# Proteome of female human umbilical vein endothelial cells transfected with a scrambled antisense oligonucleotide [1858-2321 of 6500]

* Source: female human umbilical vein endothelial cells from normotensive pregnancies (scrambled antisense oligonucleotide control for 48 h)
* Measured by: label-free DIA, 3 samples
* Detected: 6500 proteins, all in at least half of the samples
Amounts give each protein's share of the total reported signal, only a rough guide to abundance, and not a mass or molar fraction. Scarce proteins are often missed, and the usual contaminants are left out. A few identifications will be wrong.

rank	gene_name	accession	abundance (ppm)
1858	ALCAM	Q13740	75
1859	SSRP1	Q08945	75
1860	MRPS27	Q92552	75
1861	LANCL1	O43813	75
1862	LMNB1	P20700	75
1863	CYP20A1	Q6UW02	75
1864	TIAL1	Q01085	75
1865	FKBP14	Q9NWM8	75
1866	USO1	O60763	75
1867	NDUFS1	P28331	75
1868	ALDH16A1	Q8IZ83	75
1869	THRAP3	Q9Y2W1	75
1870	NFS1	Q9Y697	75
1871	LSM6	P62312	74
1872	MRPS31	Q92665	74
1873	NOP10	Q9NPE3	74
1874	HHIP	Q96QV1	74
1875	IARS2	Q9NSE4	74
1876	SNRNP40	Q96DI7	74
1877	PDLIM4	P50479	74
1878	EIF3J	O75822	74
1879	UNC45A	Q9H3U1	74
1880	CHID1	Q9BWS9	74
1881	VPS16	Q9H269	74
1882	EXOSC8	Q96B26	74
1883	NUP98	P52948	74
1884	MAK16	Q9BXY0	74
1885	CHD4	Q14839	74
1886	ATP5PB	P24539	74
1887	MPI	P34949	74
1888	MRPS17	Q9Y2R5	73
1889	MAGED2	Q9UNF1	73
1890	MAP3K20	Q9NYL2	73
1891	PHPT1	Q9NRX4	73
1892	NDUFS8	O00217	73
1893	DEK	P35659	73
1894	RAP2C	Q9Y3L5	73
1895	MACF1	Q9UPN3	73
1896	COASY	Q13057	73
1897	ATP2B4	P23634	73
1898	SMC2	O95347	73
1899	NNT	Q13423	73
1900	ATP5ME	P56385	73
1901	TFG	Q92734	73
1902	AP3D1	O14617	73
1903	GTF2F2	P13984	73
1904	TOMM34	Q15785	73
1905	MRPL4	Q9BYD3	73
1906	DCTN4	Q9UJW0	72
1907	ME3	Q16798	72
1908	GOSR2	O14653	72
1909	USP9X	Q93008	72
1910	SAMD9L	Q8IVG5	72
1911	CLPTM1L	Q96KA5	72
1912	TRA2A	Q13595	72
1913	MEAK7	Q6P9B6	72
1914	TIMM13	Q9Y5L4	72
1915	VPS4A	Q9UN37	72
1916	UCHL5	Q9Y5K5	72
1917	PPP3R1	P63098	72
1918	SPTLC1	O15269	72
1919	GMPR2	Q9P2T1	72
1920	MAST4	O15021	72
1921	RFC4	P35249	72
1922	NMT2	O60551	72
1923	MTREX	P42285	72
1924	SRPX	P78539	72
1925	SON	P18583	72
1926	AP1G1	O43747	72
1927	GRB2	P62993	72
1928	PLCB3	Q01970	71
1929	FAM50A	Q14320	71
1930	TFPI2	P48307	71
1931	SETD3	Q86TU7	71
1932	EXOC7	Q9UPT5	71
1933	DCPS	Q96C86	71
1934	NDUFA2	O43678	71
1935	DPP9	Q86TI2	71
1936	EXOC4	Q96A65	71
1937	CTSZ	Q9UBR2	71
1938	SVIL	O95425	71
1939	STARD13	Q9Y3M8	71
1940	ZNF598	Q86UK7	71
1941	GMPPA	Q96IJ6	71
1942	OCIAD1	Q9NX40	71
1943	MRPS35	P82673	71
1944	GJA1	P17302	71
1945	GEMIN5	Q8TEQ6	71
1946	IGBP1	P78318	71
1947	ZC3H15	Q8WU90	71
1948	VDAC2	P45880	71
1949	TRAPPC10	P48553	71
1950	NRCAM	Q92823	70
1951	NELFCD	Q8IXH7	70
1952	FAHD2A	Q96GK7	70
1953	ASCC2	Q9H1I8	70
1954	NUP160	Q12769	70
1955	PPP2R5D	Q14738	70
1956	FAF2	Q96CS3	70
1957	ITPR3	Q14573	70
1958	ISG20	Q96AZ6	70
1959	HLA-H	P01893	70
1960	TAP1	Q03518	70
1961	MYCT1	Q8N699	70
1962	DCXR	Q7Z4W1	70
1963	U2SURP	O15042	70
1964	PLCG1	P19174	70
1965	FAM120A	Q9NZB2	70
1966	LIMK2	P53671	70
1967	POLDIP2	Q9Y2S7	70
1968	TCEA1	P23193	70
1969	USP15	Q9Y4E8	70
1970	UBA6	A0AVT1	70
1971	RANBP3	Q9H6Z4	70
1972	POR	P16435	70
1973	NOVA2	Q9UNW9	70
1974	NDUFA4	O00483	70
1975	EIF2B3	Q9NR50	69
1976	NUP58	Q9BVL2	69
1977	SYMPK	Q92797	69
1978	FMNL3	Q8IVF7	69
1979	CASP7	P55210	69
1980	BCS1L	Q9Y276	69
1981	QTRT1	Q9BXR0	69
1982	LZTR1	Q8N653	69
1983	UBA5	Q9GZZ9	69
1984	CSTF2T	Q9H0L4	69
1985	WDR75	Q8IWA0	69
1986	PCCB	P05166	69
1987	CISD1	Q9NZ45	69
1988	NECAP2	Q9NVZ3	69
1989	PPFIBP1	Q86W92	69
1990	STXBP3	O00186	68
1991	SAP18	O00422	68
1992	GRB10	Q13322	68
1993	ATP6V1H	Q9UI12	68
1994	MAP1S	Q66K74	68
1995	NPC1	O15118	68
1996	GTF2F1	P35269	68
1997	NRAS	P01111	68
1998	NCLN	Q969V3	68
1999	LACTB	P83111	68
2000	MOB1B	Q7L9L4	68
2001	ACBD3	Q9H3P7	68
2002	ACSF3	Q4G176	68
2003	SRSF6	Q13247	67
2004	NUP54	Q7Z3B4	67
2005	CMAS	Q8NFW8	67
2006	UBFD1	O14562	67
2007	PPME1	Q9Y570	67
2008	MRPL15	Q9P015	67
2009	PIGS	Q96S52	67
2010	BPNT2	Q9NX62	67
2011	NIPSNAP1	Q9BPW8	67
2012	SNRPB2	P08579	67
2013	PTPRE	P23469	67
2014	HCFC1	P51610	67
2015	POLR2B	P30876	67
2016	PLP2	Q04941	67
2017	IFT25	Q9Y547	67
2018	BUB3	O43684	67
2019	TBCE	Q15813	67
2020	DOCK9	Q9BZ29	67
2021	RNASEH2C	Q8TDP1	67
2022	HSPA12B	Q96MM6	67
2023	PTPRB	P23467	67
2024	DNAJC7	Q99615	67
2025	ADNP	Q9H2P0	67
2026	ADPGK	Q9BRR6	67
2027	SCRIB	Q14160	67
2028	CLPP	Q16740	67
2029	ZNF706	Q9Y5V0	67
2030	ATG4B	Q9Y4P1	67
2031	EXOSC1	Q9Y3B2	67
2032	LAMA4	Q16363	67
2033	TBCD	Q9BTW9	67
2034	C11orf54	Q9H0W9	67
2035	TEX10	Q9NXF1	67
2036	PRPS1	P60891	67
2037	SLK	Q9H2G2	67
2038	GFUS	Q13630	66
2039	NOC2L	Q9Y3T9	66
2040	PRPSAP2	O60256	66
2041	LGALS3	P17931	66
2042	FTSJ1	Q9UET6	66
2043	NUFIP2	Q7Z417	66
2044	ATP5IF1	Q9UII2	66
2045	SFXN3	Q9BWM7	66
2046	MEMO1	Q9Y316	66
2047	DCUN1D1	Q96GG9	66
2048	LSM5	Q9Y4Y9	66
2049	FEN1	P39748	66
2050	DNMT1	P26358	66
2051	CLIP1	P30622	66
2052	MRPS7	Q9Y2R9	66
2053	MTMR12	Q9C0I1	66
2054	CD47	Q08722	66
2055	INPP1	P49441	66
2056	SEC14L2	O76054	66
2057	MRPL50	Q8N5N7	66
2058	ATP6AP2	O75787	66
2059	SYNJ2	O15056	65
2060	FRYL	O94915	65
2061	ACY1	Q03154	65
2062	NDUFAF4	Q9P032	65
2063	TXNRD2	Q9NNW7	65
2064	YARS2	Q9Y2Z4	65
2065	SNX9	Q9Y5X1	65
2066	STAU1	O95793	65
2067	NELFE	P18615	65
2068	ATPAF1	Q5TC12	65
2069	MTOR	P42345	65
2070	MRPS21	P82921	65
2071	GALNT1	Q10472	65
2072	ZDHHC13	Q8IUH4	65
2073	TRAPPC13	A5PLN9	65
2074	CDK1	P06493	65
2075	AP1S1	P61966	65
2076	RELL1	Q8IUW5	65
2077	TXNDC9	O14530	65
2078	PPT1	P50897	65
2079	PMPCB	O75439	65
2080	RAVER1	Q8IY67	65
2081	LRP8	Q14114	65
2082	DNAJC9	Q8WXX5	65
2083	PSMD9	O00233	65
2084	ALDH1A2	O94788	65
2085	UBQLN1	Q9UMX0	65
2086	PIGK	Q92643	65
2087	ESYT2	A0FGR8	64
2088	TBC1D4	O60343	64
2089	GAN	Q9H2C0	64
2090	NFKB2	Q00653	64
2091	RALB	P11234	64
2092	TRAPPC2L	Q9UL33	64
2093	RAB3GAP1	Q15042	64
2094	MTMR6	Q9Y217	64
2095	SMG7	Q92540	64
2096	IMPDH1	P20839	64
2097	RAP2B	P61225	64
2098	RCN2	Q14257	64
2099	AKT1	P31749	64
2100	GNAQ	P50148	64
2101	ARMCX3	Q9UH62	64
2102	MRPS16	Q9Y3D3	64
2103	DDX42	Q86XP3	64
2104	ATP6V1F	Q16864	64
2105	PSMG4	Q5JS54	64
2106	RRAGA	Q7L523	64
2107	SYNGR2	O43760	64
2108	RBM12	Q9NTZ6	64
2109	ARHGEF1	Q92888	63
2110	SUCLA2	Q9P2R7	63
2111	OGFR	Q9NZT2	63
2112	EML3	Q32P44	63
2113	TRIP12	Q14669	63
2114	CPSF6	Q16630	63
2115	UBE2Z	Q9H832	63
2116	PELO	Q9BRX2	63
2117	HSPA13	P48723	63
2118	NUMA1	Q14980	63
2119	DUSP12	Q9UNI6	63
2120	BST2	Q10589	63
2121	DCTN3	O75935	63
2122	MRPL19	P49406	63
2123	KIF11	P52732	63
2124	MCC	P23508	63
2125	PRRC2C	Q9Y520	63
2126	LAMTOR1	Q6IAA8	63
2127	SMARCA5	O60264	63
2128	STK17A	Q9UEE5	63
2129	EMC7	Q9NPA0	63
2130	PKN1	Q16512	63
2131	CBX5	P45973	63
2132	YKT6	O15498	63
2133	MRPS10	P82664	63
2134	MORC2	Q9Y6X9	62
2135	WBP11	Q9Y2W2	62
2136	RAI14	Q9P0K7	62
2137	ASPH	Q12797	62
2138	ROCK2	O75116	62
2139	CAPG	P40121	62
2140	MRPL47	Q9HD33	62
2141	MINPP1	Q9UNW1	62
2142	RRM2	P31350	62
2143	HIBCH	Q6NVY1	62
2144	MRPL13	Q9BYD1	62
2145	ZFR	Q96KR1	62
2146	PGGT1B	P53609	62
2147	PALM2AKAP2	Q9Y2D5	62
2148	SSBP1	Q04837	62
2149	GIMAP1	Q8WWP7	62
2150	GALE	Q14376	62
2151	AIP	O00170	62
2152	CPSF7	Q8N684	62
2153	ARHGEF7	Q14155	62
2154	EXOC2	Q96KP1	62
2155	AASDHPPT	Q9NRN7	62
2156	PPP1CC	P36873	62
2157	NUP107	P57740	61
2158	CHCHD3	Q9NX63	61
2159	METTL1	Q9UBP6	61
2160	ITCH	Q96J02	61
2161	DDX27	Q96GQ7	61
2162	NDUFV1	P49821	61
2163	HAT1	O14929	61
2164	HAUS8	Q9BT25	61
2165	TRIP10	Q15642	61
2166	PRPF3	O43395	61
2167	NUCB2	P80303	61
2168	DHRS1	Q96LJ7	61
2169	BTF3L4	Q96K17	61
2170	GAK	O14976	61
2171	CZIB	Q9NWV4	61
2172	USP10	Q14694	61
2173	RHEB	Q15382	61
2174	PLBD2	Q8NHP8	61
2175	THOC2	Q8NI27	61
2176	CNOT1	A5YKK6	61
2177	POLR1C	O15160	61
2178	CHORDC1	Q9UHD1	61
2179	LAMTOR3	Q9UHA4	61
2180	GBF1	Q92538	61
2181	MRPS22	P82650	61
2182	WWTR1	Q9GZV5	61
2183	NRP2	O60462	61
2184	PLAA	Q9Y263	61
2185	SF3B6	Q9Y3B4	61
2186	H2AC4/H2AC25	P04908	60
2187	ABHD11	Q8NFV4	60
2188	EXOSC7	Q15024	60
2189	VPS35L	Q7Z3J2	60
2190	AK6	Q9Y3D8	60
2191	DAG1	Q14118	60
2192	P4HA1	P13674	60
2193	GMPPB	Q9Y5P6	60
2194	GNPDA2	Q8TDQ7	60
2195	BABAM2	Q9NXR7	60
2196	WASHC5	Q12768	60
2197	AFDN	P55196	60
2198	EIF2B5	Q13144	60
2199	BAG3	O95817	60
2200	RRP15	Q9Y3B9	60
2201	CLEC14A	Q86T13	60
2202	RNPS1	Q15287	60
2203	IFIH1	Q9BYX4	60
2204	PTGFRN	Q9P2B2	60
2205	HDAC1	Q13547	60
2206	USP24	Q9UPU5	60
2207	OASL	Q15646	60
2208	NIFK	Q9BYG3	60
2209	ELP3	Q9H9T3	60
2210	METAP1	P53582	60
2211	RBM22	Q9NW64	59
2212	AKT1S1	Q96B36	59
2213	NIPSNAP2	O75323	59
2214	RELA	Q04206	59
2215	PPP6R3	Q5H9R7	59
2216	TSPAN14	Q8NG11	59
2217	ETFDH	Q16134	59
2218	TRAPPC1	Q9Y5R8	59
2219	TAGLN	Q01995	59
2220	CUL1	Q13616	59
2221	PPIH	O43447	59
2222	HSPBP1	Q9NZL4	59
2223	NPTN	Q9Y639	59
2224	LAMTOR2	Q9Y2Q5	59
2225	C11orf98	E9PRG8	59
2226	NLE1	Q9NVX2	59
2227	SAFB2	Q14151	59
2228	NAA50	Q9GZZ1	59
2229	TRMT10C	Q7L0Y3	59
2230	ACOT1	Q86TX2	59
2231	SULT1B1	O43704	58
2232	FIP1L1	Q6UN15	58
2233	USP3	Q9Y6I4	58
2234	HMBS	P08397	58
2235	TOMM70	O94826	58
2236	BABAM1	Q9NWV8	58
2237	ZDHHC5	Q9C0B5	58
2238	CD151	P48509	58
2239	WASHC4	Q2M389	58
2240	DDRGK1	Q96HY6	58
2241	GOLGA3	Q08378	58
2242	MCCC2	Q9HCC0	58
2243	RAP1B	P61224	58
2244	LPCAT1	Q8NF37	58
2245	PNO1	Q9NRX1	58
2246	ACIN1	Q9UKV3	58
2247	ESF1	Q9H501	58
2248	MRPL44	Q9H9J2	58
2249	SNX17	Q15036	58
2250	CAST	P20810	58
2251	FKBP7	Q9Y680	58
2252	SMAP1	Q8IYB5	58
2253	TBC1D24	Q9ULP9	58
2254	ATP6V1C1	P21283	58
2255	MPV17	P39210	58
2256	MAFF	Q9ULX9	58
2257	MX2	P20592	58
2258	CCDC93	Q567U6	58
2259	PPP4R1	Q8TF05	58
2260	VAMP2	P63027	58
2261	SEC63	Q9UGP8	57
2262	COX6C	P09669	57
2263	PDIA5	Q14554	57
2264	SCAMP3	O14828	57
2265	POLR2H	P52434	57
2266	FAHD1	Q6P587	57
2267	VRK1	Q99986	57
2268	C19orf25	Q9UFG5	57
2269	GIT1	Q9Y2X7	57
2270	GRWD1	Q9BQ67	57
2271	EXOC1	Q9NV70	57
2272	ALDOC	P09972	57
2273	TRAPPC8	Q9Y2L5	57
2274	EBP	Q15125	57
2275	SHPK	Q9UHJ6	57
2276	RBM19	Q9Y4C8	57
2277	WDR44	Q5JSH3	57
2278	MARCKSL1	P49006	57
2279	COL4A1	P02462	57
2280	COPS7B	Q9H9Q2	57
2281	FTH1	P02794	57
2282	MRPL38	Q96DV4	57
2283	OPTN	Q96CV9	57
2284	ATF7IP	Q6VMQ6	57
2285	WDR82	Q6UXN9	57
2286	PAAF1	Q9BRP4	57
2287	AVL9	Q8NBF6	57
2288	RNASEH2A	O75792	57
2289	EXOSC2	Q13868	57
2290	WDR43	Q15061	57
2291	TUBGCP2	Q9BSJ2	56
2292	PI4KA	P42356	56
2293	FIBP	O43427	56
2294	RAB8B	Q92930	56
2295	GSK3B	P49841	56
2296	MAPK14	Q16539	56
2297	PPIL3	Q9H2H8	56
2298	TBRG4	Q969Z0	56
2299	EPS15L1	Q9UBC2	56
2300	SMPD4	Q9NXE4	56
2301	CBLB	Q13191	56
2302	SPNS1	Q9H2V7	56
2303	SFXN1	Q9H9B4	56
2304	THOC3	Q96J01	56
2305	SPECC1L	Q69YQ0	56
2306	PELP1	Q8IZL8	56
2307	MRPS23	Q9Y3D9	56
2308	REEP5	Q00765	56
2309	ABCC1	P33527	56
2310	IK	Q13123	56
2311	YIPF5	Q969M3	56
2312	USP47	Q96K76	56
2313	ABCF3	Q9NUQ8	56
2314	CBL	P22681	56
2315	FDFT1	P37268	56
2316	HEATR5B	Q9P2D3	56
2317	SCRN2	Q96FV2	56
2318	UBE2H	P62256	56
2319	HACL1	Q9UJ83	56
2320	IMMT	Q16891	56
2321	DHCR24	Q15392	56